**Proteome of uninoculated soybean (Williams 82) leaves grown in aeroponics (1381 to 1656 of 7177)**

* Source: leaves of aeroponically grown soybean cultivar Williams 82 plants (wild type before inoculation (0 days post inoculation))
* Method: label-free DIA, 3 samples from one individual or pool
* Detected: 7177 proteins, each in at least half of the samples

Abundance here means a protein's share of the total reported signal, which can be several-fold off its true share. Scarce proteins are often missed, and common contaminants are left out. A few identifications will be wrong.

* GLYMA_15G148900 – TCTP domain-containing protein; 110 ppm
* LOC100806458 – non-reducing end alpha-L-arabinofuranosidase; 110 ppm
* A0A0R0KC66 – Phytocyanin domain-containing protein; 110 ppm
* CYP47 – PPIase cyclophilin-type domain-containing protein; 110 ppm
* LOC100813447 – GST C-terminal domain-containing protein; 110 ppm
* LOC100800787 – EF-hand domain-containing protein; 110 ppm
* LOC100809668 – Enoyl reductase (ER) domain-containing protein; 110 ppm
* GLYMA_02G124500 – Histidine kinase/HSP90-like ATPase domain-containing protein; 110 ppm
* LOC100801575 – Adenylosuccinate lyase; 110 ppm
* UGT708D1 – UDP-glycosyltransferase 708D1; 110 ppm
* LOC100787184 – tripeptidyl-peptidase II; 110 ppm
* GLYMA_19G072100 – Proteasome subunit alpha type; 110 ppm
* GLYMA_18G072500 – DNA damage-inducible protein 1; 110 ppm
* LOC100803945 – Carbonic anhydrase; 110 ppm
* A0A0R0HC18 – Tubulin alpha chain; 110 ppm
* I1MTH1 – Pantothenate kinase 2; 110 ppm
* GLYMA_14G081700 – Succinate dehydrogenase subunit 5, mitochondrial; 110 ppm
* LOC100805203 – Eukaryotic translation initiation factor 3 subunit C; 110 ppm
* GLYMA_13G059500 – Phytocyanin domain-containing protein; 110 ppm
* GLYMA_06G005600 – Nucleoside phosphorylase domain-containing protein; 110 ppm
* GLYMA_15G275900 – PI-PLC Y-box domain-containing protein; 110 ppm
* I1MH86 – Nucleosome assembly protein; 110 ppm
* LOC100805680 – Uncharacterized protein; 110 ppm
* A0A0R0HJR9 – 50S ribosomal protein L17, chloroplastic; 110 ppm
* LOC100787076 – ENTH domain-containing protein; 110 ppm
* LOC100787900 – G3BP-like protein; 110 ppm
* LOC100782403 – Uncharacterized protein; 110 ppm
* LOC100818633 – Prefoldin subunit 2; 110 ppm
* I1JX86 – Glycosyl transferase family 3 domain-containing protein; 110 ppm
* CHS7 – Chalcone synthase 7; 110 ppm
* LOC100806055 – Thioredoxin domain-containing protein; 110 ppm
* I1LV67 – Uroporphyrinogen decarboxylase; 110 ppm
* GLYMA_20G150200 – Acireductone dioxygenase; 110 ppm
* GLYMA_08G015300 – Aquaporin PIP1-6; 110 ppm
* LOC102667991 – GDSL esterase/lipase EXL3; 110 ppm
* LOC100305985 – Gamma-glutamylcyclotransferase; 110 ppm
* TSA – tryptophan synthase; 110 ppm
* GLYMA_13G145000 – Phenylalanine ammonia-lyase; 110 ppm
* LOC100790681 – Uncharacterized protein; 110 ppm
* LOC100306184 – ATP synthase subunit d, mitochondrial; 110 ppm
* rps7-A – Small ribosomal subunit protein uS7cz/uS7cy; 110 ppm
* LOC100812202 – ACT domain-containing protein; 110 ppm
* LOC100810403 – Plastid lipid-associated protein/fibrillin conserved domain-containing protein; 110 ppm
* LOC100781743 – RNA helicase; 100 ppm
* AT-1SNBP – HMG I/Y like protein; 100 ppm
* LOC100778495 – Xylulose kinase; 100 ppm
* LOC100792857 – Enoyl reductase (ER) domain-containing protein; 100 ppm
* A0A0R0H141 – Nascent polypeptide-associated complex subunit beta; 100 ppm
* LOC100809293 – Uncharacterized protein; 100 ppm
* LOC100813145 – Fe2OG dioxygenase domain-containing protein; 100 ppm
* A0A0R0GMQ7 – Proteasome subunit beta; 100 ppm
* LOC100804783 – non-specific serine/threonine protein kinase; 100 ppm
* LOC100776789 – Photosystem I reaction center subunit VI, chloroplastic; 100 ppm
* GLYMA_15G161000 – HIT domain-containing protein; 100 ppm
* A0A0R0EDW0 – phosphoglucomutase (alpha-D-glucose-1,6-bisphosphate-dependent); 100 ppm
* LOC100500547 – peptidylprolyl isomerase; 100 ppm
* LOC100819824 – Triosephosphate isomerase, chloroplastic; 100 ppm
* A0A0R0F5J4 – peptidylprolyl isomerase; 100 ppm
* LOC100810662 – Uncharacterized protein; 100 ppm
* I1MBZ0 – 4-coumarate--CoA ligase-like 5; 100 ppm
* GLYMA_07G162900 – Allene oxide synthase; 100 ppm
* GLYMA_13G180400 – Thioredoxin domain-containing protein; 100 ppm
* LOC100527325 – 40S ribosomal protein S8; 100 ppm
* LOC100778173 – non-specific serine/threonine protein kinase; 100 ppm
* C6SWA7 – Small ubiquitin-related modifier; 100 ppm
* GLYMA_02G289400 – Lipocalin/cytosolic fatty-acid binding domain-containing protein; 100 ppm
* C6SXP4 – Ubiquitin-fold modifier 1; 100 ppm
* I1NIX7 – Histone H2A/H2B/H3 domain-containing protein; 100 ppm
* LOC100775180 – Citrate synthase; 100 ppm
* LOC100788765 – HP domain-containing protein; 100 ppm
* I1JYL5 – Cytochrome b5 heme-binding domain-containing protein; 100 ppm
* I1MPM3 – tripeptidyl-peptidase II; 100 ppm
* LOC100809016 – Phospho-2-dehydro-3-deoxyheptonate aldolase; 100 ppm
* rps14 – Small ribosomal subunit protein uS14c; 100 ppm
* LOC100786578 – NmrA-like domain-containing protein; 100 ppm
* LOC100794235 – Methanethiol oxidase; 100 ppm
* GLYMA_18G286200 – Beta-hexosaminidase; 100 ppm
* LOC100785356 – Large ribosomal subunit protein uL6 N-terminal domain-containing protein; 100 ppm
* I1K2P0 – RRM domain-containing protein; 100 ppm
* LOC100795339 – WPP domain-containing protein; 100 ppm
* LOC100499755 – Peroxisomal membrane protein 11C; 100 ppm
* GmCSyGT1 – UDP glucuronic acid:soyasapogenol glucuronosyltransferase; 100 ppm
* LOC100813325 – Divinyl chlorophyllide a 8-vinyl-reductase, chloroplastic; 100 ppm
* I1JHZ0 – RRM domain-containing protein; 100 ppm
* GLYMA_13G111600 – DUF985 domain-containing protein; 100 ppm
* LOC100802143 – T-complex protein 1 subunit gamma; 100 ppm
* A0A0R0HYJ0 – acylaminoacyl-peptidase; 100 ppm
* GLYMA_10G069800 – Lysine--tRNA ligase; 100 ppm
* LOC100789516 – RNA helicase; 100 ppm
* LOC100788902 – SH3 domain-containing protein; 100 ppm
* FTRC – Ferredoxin-thioredoxin reductase catalytic chain, chloroplastic; 100 ppm
* LOC100499920 – Ribosomal protein L19; 100 ppm
* GLYMA_02G165000 – Pyruvate kinase C-terminal domain-containing protein; 100 ppm
* LOC100780824 – Adenylyl cyclase-associated protein; 100 ppm
* LOC100815100 – Uncharacterized protein; 100 ppm
* LOC100815790 – MEMO1-like protein; 100 ppm
* rps12-A – Small ribosomal subunit protein uS12cz/uS12cy; 100 ppm
* LOC100776544 – Prolyl endopeptidase; 100 ppm
* LOC100798150 – Alpha-mannosidase; 100 ppm
* LOC100803655 – Alkaline/neutral invertase; 100 ppm
* BADH1 – aminobutyraldehyde dehydrogenase; 99 ppm
* LOC100815377 – Succinate dehydrogenase [ubiquinone] iron-sulfur subunit, mitochondrial; 99 ppm
* GLYMA_09G203500 – phosphoenolpyruvate carboxykinase (ATP); 99 ppm
* GLYMA_15G168700 – Glutaredoxin domain-containing protein; 99 ppm
* I1JZ45 – L-ascorbate peroxidase; 99 ppm
* LOC100804691 – Eukaryotic translation initiation factor 3 subunit L; 99 ppm
* CAD1 – Enoyl reductase (ER) domain-containing protein; 99 ppm
* LOC100797559 – Enoyl reductase (ER) domain-containing protein; 99 ppm
* rps2 – Small ribosomal subunit protein uS2c; 99 ppm
* LOC100500353 – Imidazole glycerol phosphate synthase hisHF; 99 ppm
* LOC100796209 – Probable bifunctional methylthioribulose-1-phosphate dehydratase/enolase-phosphatase E1; 99 ppm
* LOC100791851 – Gfo/Idh/MocA-like oxidoreductase N-terminal domain-containing protein; 99 ppm
* GLYMA_15G209000 – 50S ribosomal protein L13, chloroplastic; 98 ppm
* LOC100815639 – Annexin; 98 ppm
* LOC100779808 – Oxysterol-binding protein; 98 ppm
* LOC100799343 – Laccase; 98 ppm
* LOC100794661 – Cytochrome c oxidase subunit 6b-1; 98 ppm
* I1LYP7 – NAD-dependent epimerase/dehydratase domain-containing protein; 98 ppm
* GLYMA_16G023700 – Importin N-terminal domain-containing protein; 98 ppm
* GLYMA_05G221600 – ABC transporter domain-containing protein; 98 ppm
* LOC100805445 – Importin N-terminal domain-containing protein; 98 ppm
* I1LM00 – NAD(P)H-quinone oxidoreductase subunit N, chloroplastic; 97 ppm
* I1JTZ0 – Aminopeptidase; 97 ppm
* GLYMA_15G133700 – alpha-glucosidase; 97 ppm
* FAD8 – Fatty acid desaturase 8; 97 ppm
* GLYMA_09G077600 – Large ribosomal subunit protein uL18c; 97 ppm
* GLYMA_04G221300 – Superoxide dismutase; 97 ppm
* LOC100816840 – Clp R domain-containing protein; 97 ppm
* LOC100795152 – 50S ribosomal protein L21, chloroplastic; 97 ppm
* A0A0R0K0Z8 – Eukaryotic peptide chain release factor GTP-binding subunit; 97 ppm
* LOC100805275 – sulfate adenylyltransferase; 97 ppm
* GLYMA_07G032800 – Uncharacterized protein; 97 ppm
* LOC100814379 – PCI domain-containing protein; 97 ppm
* LOC100790605 – asparagine--tRNA ligase; 97 ppm
* GLYMA_12G135200 – Trafficking protein particle complex subunit; 97 ppm
* GLYMA_18G138400 – Carbonic anhydrase; 97 ppm
* LOC100799923 – Enoyl reductase (ER) domain-containing protein; 97 ppm
* GLYMA_19G237700 – Glutathione synthetase; 97 ppm
* LOC100804105 – GH18 domain-containing protein; 97 ppm
* LOC100793526 – K Homology domain-containing protein; 97 ppm
* LOC100500669 – NAD(P)H-quinone oxidoreductase subunit O, chloroplastic; 96 ppm
* PEPC4 – phosphoenolpyruvate carboxylase; 96 ppm
* ycf3 – Photosystem I assembly protein Ycf3; 96 ppm
* GLYMA_01G164300 – 3-dehydroquinate synthase; 96 ppm
* LOC100806720 – TATA-binding protein interacting (TIP20) domain-containing protein; 96 ppm
* LOC100780391 – Adenosine kinase; 96 ppm
* LOC100804126 – Peroxidase; 96 ppm
* LOC100789291 – Ferredoxin--NADP reductase, chloroplastic; 96 ppm
* LOC100527838 – Large ribosomal subunit protein uL2 C-terminal domain-containing protein; 96 ppm
* LOC100799218 – Serine/threonine-protein phosphatase; 96 ppm
* ndhI – NAD(P)H-quinone oxidoreductase subunit I, chloroplastic; 96 ppm
* LOC100499955 – Transcription factor Pur-alpha 1; 96 ppm
* LOC100785271 – 4-alpha-glucanotransferase; 96 ppm
* LOC100776220 – RRM domain-containing protein; 95 ppm
* LOC100777122 – Patatin; 95 ppm
* A0A0R0K8M4 – MBD domain-containing protein; 95 ppm
* LOC100811385 – Polyadenylate-binding protein; 95 ppm
* GLYMA_03G230600 – DUF538 family protein; 95 ppm
* E5RPJ6 – Pyruvate dehydrogenase E1 component subunit beta; 95 ppm
* LOC100813473 – Dienelactone hydrolase domain-containing protein; 95 ppm
* nad9 – NADH dehydrogenase [ubiquinone] iron-sulfur protein 3; 95 ppm
* LOC100814398 – Alpha/beta hydrolase fold-3 domain-containing protein; 95 ppm
* LOC100794638 – Glutamyl-tRNA(Gln) amidotransferase subunit B, chloroplastic/mitochondrial; 95 ppm
* LOC100781643 – RmlD-like substrate binding domain-containing protein; 95 ppm
* A0A0R0KK28 – Methyltransferase; 95 ppm
* LOC100804718 – NAD-dependent epimerase/dehydratase domain-containing protein; 95 ppm
* LOC100802500 – CBS domain-containing protein; 95 ppm
* LOC100796995 – Phosphotransferase; 94 ppm
* LOC100499624 – Citrate synthase; 94 ppm
* LOC100786788 – Eukaryotic peptide chain release factor subunit 1; 94 ppm
* GLYMA_11G078100 – VWFA domain-containing protein; 94 ppm
* LOC100790578 – Uncharacterized protein; 94 ppm
* LOC100796669 – S-formylglutathione hydrolase; 94 ppm
* LOC100783463 – UDP-glucuronate decarboxylase; 94 ppm
* LOC100803116 – DJ-1/PfpI domain-containing protein; 94 ppm
* LOC100819911 – glucan endo-1,3-beta-D-glucosidase; 94 ppm
* I1NGP9 – RRM domain-containing protein; 94 ppm
* GLYMA_03G252500 – Uncharacterized protein; 94 ppm
* LOC100795843 – Thioredoxin domain-containing protein; 94 ppm
* LOC100799108 – Proteasome subunit alpha type; 94 ppm
* GLYMA_03G131100 – NAD-dependent epimerase/dehydratase domain-containing protein; 94 ppm
* LOC100801677 – Short-chain dehydrogenase/reductase; 94 ppm
* LOC100796752 – Glucose-methanol-choline oxidoreductase N-terminal domain-containing protein; 94 ppm
* LOC100808020 – Protein RETICULATA-RELATED 4, chloroplastic; 94 ppm
* GLYMA_12G064000 – Uncharacterized protein; 94 ppm
* LOC100808529 – Dirigent protein; 93 ppm
* LOC100815484 – Succinate--CoA ligase; 93 ppm
* LOC100802679 – Major facilitator superfamily (MFS) profile domain-containing protein; 93 ppm
* A0A0R0JBD5 – ribose-phosphate diphosphokinase; 93 ppm
* LOC100811247 – caffeoyl-CoA O-methyltransferase; 93 ppm
* LOC100775446 – Peptidase A1 domain-containing protein; 93 ppm
* LOC100807417 – AB hydrolase-1 domain-containing protein; 93 ppm
* A0A0R0EX89 – K Homology domain-containing protein; 93 ppm
* LOC100811802 – Enoyl reductase (ER) domain-containing protein; 93 ppm
* LOC100791104 – Protein ABCI7, chloroplastic; 93 ppm
* LOC100499929 – Cytochrome c domain-containing protein; 93 ppm
* GLYMA_10G134100 – RRM domain-containing protein; 93 ppm
* GLYMA_13G096400 – (DL)-glycerol-3-phosphatase 2; 93 ppm
* LOC100800990 – Diphosphomevalonate decarboxylase; 92 ppm
* LOC100776864 – NAD(P)-binding domain-containing protein; 92 ppm
* A0A0R0HCG5 – Fructose-bisphosphate aldolase; 92 ppm
* LOC100786646 – Lipoxygenase; 92 ppm
* GLYMA_08G042400 – Aminoacyl-transfer RNA synthetases class-II family profile domain-containing protein; 92 ppm
* LOC100781537 – RanBD1 domain-containing protein; 92 ppm
* LOC100811719 – Cysteine proteinase; 92 ppm
* LOC100802384 – Importin N-terminal domain-containing protein; 92 ppm
* nad7 – NADH dehydrogenase subunit 7; 92 ppm
* GmIF7MaT – Malonyl-CoA:isoflavone 7-O-glucoside-6''-O-malonyltransferase; 92 ppm
* GSTU42 – glutathione transferase; 92 ppm
* LOC100797867 – dihydropyrimidinase; 92 ppm
* LOC100793450 – Proline iminopeptidase; 92 ppm
* I1LJL8 – peptidylprolyl isomerase; 92 ppm
* GLYMA_16G106300 – 60S ribosomal protein L13; 92 ppm
* LOC100798469 – RanBD1 domain-containing protein; 92 ppm
* GLYMA_20G072400 – Uricase; 92 ppm
* LOC100780410 – TBCC domain-containing protein 1; 92 ppm
* LOC100803601 – Nuclear matrix constituent protein 1-like protein; 91 ppm
* I1L2Q5 – Outer envelope pore protein 24, chloroplastic; 91 ppm
* LOC100805464 – Fe2OG dioxygenase domain-containing protein; 91 ppm
* C6TN36 – Glyceraldehyde-3-phosphate dehydrogenase; 91 ppm
* C6SVE9 – Uncharacterized protein; 91 ppm
* ndhH – NAD(P)H-quinone oxidoreductase subunit H, chloroplastic; 91 ppm
* C6TAN4 – protein-synthesizing GTPase; 91 ppm
* A0A0R0FGG9 – Protein kinase domain-containing protein; 91 ppm
* GSTU37 – Glutathione S-transferase; 91 ppm
* LOC100818028 – transketolase; 91 ppm
* LOC100798787 – Sucrose-phosphate synthase; 91 ppm
* LOC100791896 – Prohibitin; 91 ppm
* GLYMA_09G214500 – ACB domain-containing protein; 91 ppm
* LOC100805357 – mannan endo-1,4-beta-mannosidase; 91 ppm
* LOC100785409 – Alpha/beta hydrolase fold-3 domain-containing protein; 91 ppm
* LOC100783150 – Alpha-L-arabinofuranosidase B arabinose-binding domain-containing protein; 90 ppm
* GLYMA_08G219200 – DUF1995 domain-containing protein; 90 ppm
* LOC100805220 – Thylakoid lumenal protein TL20.3, chloroplastic; 90 ppm
* LOC100527187 – RRM domain-containing protein; 90 ppm
* FG2 – UDP-glycosyltransferase 79A6; 90 ppm
* LOC100793227 – Prohibitin; 90 ppm
* LOC100791446 – NAC-A/B domain-containing protein; 90 ppm
* GLYMA_07G183200 – Glycosyltransferase; 90 ppm
* A0A0R4J5B2 – Prefoldin subunit 1; 90 ppm
* LOC100812652 – threonine--tRNA ligase; 90 ppm
* GLYMA_17G254200 – Thioredoxin domain-containing protein; 90 ppm
* SGT2 – Glycosyltransferase; 90 ppm
* GLYMA_11G213000 – Glutamate decarboxylase; 90 ppm
* LOC100500691 – 4-hydroxy-4-methyl-2-oxoglutarate aldolase; 90 ppm
* LOC100819533 – arginine--tRNA ligase; 89 ppm
* LOC100815867 – Plastid lipid-associated protein/fibrillin conserved domain-containing protein; 89 ppm
* GLYMA_19G154100 – Glutathione peroxidase; 89 ppm
* HSP90-2 – HSP90-2; 89 ppm
* LOC100782864 – Lipoyl-binding domain-containing protein; 89 ppm
* GLYMA_08G164100 – IMP dehydrogenase/GMP reductase domain-containing protein; 89 ppm
* I1K5K2 – Microtubule-associated protein 70-2; 89 ppm
* GLYMA_12G086800 – acid phosphatase; 89 ppm
* LOC100801402 – DEAD-box ATP-dependent RNA helicase 8; 89 ppm
* GLYMA_18G004100 – S1 motif domain-containing protein; 89 ppm
* LOC100500267 – Uncharacterized protein; 89 ppm
* GLYMA_16G173000 – chitinase; 89 ppm
* C6SWG5 – Sm domain-containing protein; 89 ppm
* A0A0R0F5F6 – CBM20 domain-containing protein; 88 ppm
* LOC100793973 – Peroxidase; 88 ppm
* LOC100804915 – 20 kDa chaperonin, chloroplastic; 88 ppm
* I1KXN9 – DUF569 domain-containing protein; 88 ppm
* I1JV54 – NAD(P)H-hydrate epimerase; 88 ppm
* LOC100791603 – Cell division cycle protein 48 homolog; 88 ppm
* GLYMA_13G169000 – Photosystem I assembly factor PSA3, chloroplastic; 88 ppm
* LOC100526887 – PRA1 family protein; 88 ppm
* accA-2 – acetyl-CoA carboxytransferase; 88 ppm
* GLYMA_08G209900 – Glutaredoxin domain-containing protein; 88 ppm
* I1MLA9 – Uncharacterized protein; 88 ppm
* LOC100799097 – CSC1-like protein ERD4; 88 ppm
* LOC100805853 – Alpha-L-fucosidase; 88 ppm
* K7MTU1 – Protein FATTY ACID EXPORT 3, chloroplastic; 88 ppm
* LOC100790263 – phosphoribosylformylglycinamidine cyclo-ligase; 88 ppm
* GLYMA_07G089200 – Fe-S cluster assembly factor HCF101, chloroplastic; 88 ppm
* CYP97B2 – Cytochrome P450 97B2, chloroplastic; 88 ppm
* LOC100797897 – UDP-glucose:glycoprotein glucosyltransferase; 88 ppm